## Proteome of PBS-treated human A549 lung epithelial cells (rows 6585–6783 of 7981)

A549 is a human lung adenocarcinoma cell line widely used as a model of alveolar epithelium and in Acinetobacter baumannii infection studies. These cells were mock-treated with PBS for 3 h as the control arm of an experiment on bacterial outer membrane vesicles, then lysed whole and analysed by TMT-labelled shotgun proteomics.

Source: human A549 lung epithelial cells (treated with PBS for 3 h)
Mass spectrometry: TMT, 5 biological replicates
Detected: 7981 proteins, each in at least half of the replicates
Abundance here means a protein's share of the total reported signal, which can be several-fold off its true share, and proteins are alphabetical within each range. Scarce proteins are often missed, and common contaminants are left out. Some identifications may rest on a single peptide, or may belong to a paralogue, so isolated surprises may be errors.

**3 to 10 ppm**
A6NH16; A6NJE4; A6NN98; abc:ACICU_02469; aci:ACIAD2440; Beta-actin-like protein 2 (ACTBL2); Arf-GAP domain and FG repeat-containing protein 2 (AGFG2); E3 ubiquitin-protein ligase AMFR (AMFR); AP-3 complex subunit mu-2 (AP3M2); AP-4 complex subunit mu-1 (AP4M1); Rho guanine nucleotide exchange factor 6 (ARHGEF6); Sarcoplasmic/endoplasmic reticulum calcium ATPase regulator ARLN (ARLN); Histone chaperone ASF1B (ASF1B); Autophagy-related protein 2 homolog B (ATG2B); Polyamine-transporting ATPase 13A3 (ATP13A3); B2RU05; B3KWC5; B4DEZ6; B4DGE9.
B7Z7B1; Bcl-2 homologous antagonist/killer (BAK1); Bcl-2-like protein 2 (BCL2L2); BET1-like protein (BET1L); Class E basic helix-loop-helix protein 40 (BHLHE40); BCL2/adenovirus E1B 19 kDa protein-interacting protein 3-like (BNIP3L); Protein aurora borealis (BORA); ADP-ribosyl cyclase/cyclic ADP-ribose hydrolase 2 (BST1); Uncharacterized protein C1orf167 (C1orf167); Caspase-9 (CASP9); Coiled-coil domain-containing protein 106 (CCDC106); Cell division cycle 7-related protein kinase (CDC7); Centromere protein L (CENPL); H(+)/Cl(-) exchange transporter 7 (CLCN7); C-type lectin domain family 3 member A (CLEC3A); CKLF-like MARVEL transmembrane domain-containing protein 6 (CMTM6); Nuclear envelope phosphatase-regulatory subunit 1 (CNEP1R1); CCR4-NOT transcription complex subunit 8 (CNOT8); Cytochrome c oxidase assembly protein COX11, mitochondrial (COX11).
Protein CREG1 (CREG1); Peroxisomal carnitine O-octanoyltransferase (CROT); Casein kinase I isoform gamma-1 (CSNK1G1); Coxsackievirus and adenovirus receptor (CXADR); Transmembrane ascorbate-dependent reductase CYB561 (CYB561); Cytochrome b5 reductase 4 (CYB5R4); Cytoplasmic FMR1-interacting protein 2 (CYFIP2); D-2-hydroxyglutarate dehydrogenase, mitochondrial (D2HGDH); D3DR57; Dysbindin domain-containing protein 1 (DBNDD1); DCN1-like protein 3 (DCUN1D3); Aromatic-L-amino-acid decarboxylase (DDC); Beta-defensin 106 (DEFB106A); C-myc promoter-binding protein (DENND4A); Derlin-1 (DERL1); Dehydrogenase/reductase SDR family member 13 (DHRS13); DNA (cytosine-5)-methyltransferase 3A (DNMT3A); EGF domain-specific O-linked N-acetylglucosamine transferase (EOGT); Band 4.1-like protein 4B (EPB41L4B).
Steroid hormone receptor ERR1 (ESRRA); Protein FAM110B (FAM110B); Protein FAM193B (FAM193B); Fanconi anemia group A protein (FANCA); Fanconi anemia group G protein (FANCG); FERM, ARHGEF and pleckstrin domain-containing protein 1 (FARP1); Fibrosin-1-like protein (FBRSL1); Four and a half LIM domains protein 3 (FHL3); Formin-like protein 3 (FMNL3); Forkhead box protein O3 (FOXO3); G5E9F3; G5E9X0; GRB2-associated-binding protein 2 (GAB2); Polypeptide N-acetylgalactosaminyltransferase 4 (GALNT4); GTP cyclohydrolase 1 feedback regulatory protein (GCHFR); Guided entry of tail-anchored proteins factor 1 (GET1); Glucose-induced degradation protein 4 homolog (GID4); Glutaredoxin-2, mitochondrial (GLRX2); Golgin subfamily A member 8M (GOLGA8M).
Gasdermin-D (GSDMD); GTP-binding protein 2 (GTPBP2); GDNF-inducible zinc finger protein 1 (GZF1); Histone H2B type W-T (H2BW1); H7C2Z1; Probable E3 ubiquitin-protein ligase HERC1 (HERC1); HLA class I histocompatibility antigen, alpha chain E (HLA-E); hsa:10678; hsa:129531; hsa:130535; hsa:5980; hsa:92106; hsa:92714; Heat shock 70 kDa protein 6 (HSPA6); Intraflagellar transport protein 52 homolog (IFT52); Intraflagellar transport protein 88 homolog (IFT88); Innate immunity activator protein (INAVA); Dynein regulatory complex protein 10 (IQCD); IQ motif and SEC7 domain-containing protein 2 (IQSEC2).
Iroquois-class homeodomain protein IRX-4 (IRX4); Kelch domain-containing protein 2 (KLHDC2); Protein LTO1 homolog (LTO1); N6-Methyl-AMP deaminase (MAPDA); Methionine--tRNA ligase, mitochondrial (MARS2); RNA-binding protein MEX3B (MEX3B); Mitochondrial dynamics protein MID49 (MIEF2); MAP kinase-interacting serine/threonine-protein kinase 1 (MKNK1); Phosphatidylinositol-3,5-bisphosphate 3-phosphatase MTMR14 (MTMR14); Phosphatidylinositol-3,5-bisphosphate 3-phosphatase MTMR3 (MTMR3); SOSS complex subunit B1 (NABP2); Nucleus accumbens-associated protein 2 (NACC2); Nuclear prelamin A recognition factor (NARF); Neurobeachin-like protein 2 (NBEAL2); Nuclear receptor coactivator 1 (NCOA1); NLR family member X1 (NLRX1); Neuronal PAS domain-containing protein 2 (NPAS2); Neurogranin (NRGN); Outer dynein arm-docking complex subunit 4 (ODAD4).
2-oxoglutarate and iron-dependent oxygenase domain-containing protein 3 (OGFOD3); Olfactory receptor 6C1 (OR6C1); Transmembrane prolyl 4-hydroxylase (P4HTM); mRNA (2'-O-methyladenosine-N(6)-)-methyltransferase (PCIF1); [Pyruvate dehydrogenase (acetyl-transferring)] kinase isozyme 3, mitochondrial (PDK3); Phosphorylase b kinase regulatory subunit alpha, liver isoform (PHKA2); Protein PIGBOS1 (PIGBOS1); Phosphatidylinositol 4,5-bisphosphate 3-kinase catalytic subunit beta isoform (PIK3CB); Polycystin-2 (PKD2); Urokinase plasminogen activator surface receptor (PLAUR); Pleckstrin homology domain-containing family M member 2 (PLEKHM2); Protection of telomeres protein 1 (POT1); Serine/threonine-protein phosphatase PP1-gamma catalytic subunit (PPP1CC); Apoptosis-stimulating of p53 protein 1 (PPP1R13B); Phosphatidylinositol 3,4,5-trisphosphate-dependent Rac exchanger 1 protein (PREX1); cAMP-dependent protein kinase type I-beta regulatory subunit (PRKAR1B); Protein prenyltransferase alpha subunit repeat-containing protein 1 (PTAR1); Phosphatidylserine synthase 1 (PTDSS1); Receptor-type tyrosine-protein phosphatase gamma (PTPRG).
Glutaminyl-peptide cyclotransferase (QPCT); Ras-related protein Rab-30 (RAB30); Ras-related protein Rap-2a (RAP2A); Rap guanine nucleotide exchange factor 2 (RAPGEF2); Ribokinase (RBKS); RE1-silencing transcription factor (REST); RanBP2-like and GRIP domain-containing protein 3 (RGPD3); Receptor-interacting serine/threonine-protein kinase 4 (RIPK4); RecQ-mediated genome instability protein 1 (RMI1); E3 ubiquitin-protein ligase RNF216 (RNF216); Inactive tyrosine-protein kinase transmembrane receptor ROR1 (ROR1); X-linked retinitis pigmentosa GTPase regulator-interacting protein 1 (RPGRIP1); Ribosomal protein eL42-like (RPL36AL); Ribonuclease P protein subunit p14 (RPP14); Lysine-specific demethylase 9 (RSBN1); S100P-binding protein (S100PBP); Sentrin-specific protease 8 (SENP8); SH3 and multiple ankyrin repeat domains protein 1 (SHANK1); Shiftless antiviral inhibitor of ribosomal frameshifting protein (SHFL).
Solute carrier family 12 member 6 (SLC12A6); Kidney mitochondrial carrier protein 1 (SLC25A30); Prestin (SLC26A5); Zinc transporter 7 (SLC30A7); High affinity copper uptake protein 1 (SLC31A1); Solute carrier family 35 member F2 (SLC35F2); Glucose-6-phosphate exchanger SLC37A4 (SLC37A4); Solute carrier family 67 member A1 (SLC67A1); Protein SLX4IP (SLX4IP); Small integral membrane protein 13 (SMIM13); Small integral membrane protein 26 (SMIM26); snRNA-activating protein complex subunit 5 (SNAPC5); Sortilin (SORT1); Spindlin-4 (SPIN4); Steroidogenic acute regulatory protein, mitochondrial (STAR); Serine/threonine-protein kinase 32C (STK32C); Synaptogyrin-2 (SYNGR2); Synaptojanin-1 (SYNJ1); Transport and Golgi organization protein 2 homolog (TANGO2).
Antigen peptide transporter 1 (TAP1); TBC1 domain family member 1 (TBC1D1); Protein lifeguard 3 (TMBIM1); Transmembrane protein 132A (TMEM132A); Transmembrane protein 161B (TMEM161B); Transmembrane protein 164 (TMEM164); Membralin (TMEM259); Trimeric intracellular cation channel type B (TMEM38B); Transmembrane and ubiquitin-like domain-containing protein 1 (TMUB1); Two pore channel protein 1 (TPCN1); Tumor protein p63-regulated gene 1-like protein (TPRG1L); Trafficking protein particle complex subunit 6A (TRAPPC6A); E3 ubiquitin-protein ligase TRIM34 (TRIM34); Tetratricopeptide repeat protein 7B (TTC7B); UBX domain-containing protein 8 (UBXN8); UDP-glucose:glycoprotein glucosyltransferase 2 (UGGT2); Ubiquitin carboxyl-terminal hydrolase 1 (USP1); Ubiquitin carboxyl-terminal hydrolase 54 (USP54); Transcription cofactor vestigial-like protein 4 (VGLL4).
WD repeat and coiled-coil-containing protein (WDCP); Wee1-like protein kinase (WEE1); DNA repair protein complementing XP-A cells (XPA); AN1-type zinc finger protein 3 (ZFAND3); Zinc finger protein 316 (ZNF316); Zinc finger protein 526 (ZNF526); Zinc finger protein 746 (ZNF746); Zinc finger protein 750 (ZNF750); Zinc finger protein 865 (ZNF865).